Title: Glycine max LOC100805178, FAS1 domain-containing protein

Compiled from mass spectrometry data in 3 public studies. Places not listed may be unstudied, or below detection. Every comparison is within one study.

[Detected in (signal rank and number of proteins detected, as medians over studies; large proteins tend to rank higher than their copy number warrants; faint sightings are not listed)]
* root	no. 710 of 5500 (1 study)
* alternative protein food	no. 2400 of 4300 (1 study)
* leaf	no. 5000 of 7200 (1 study)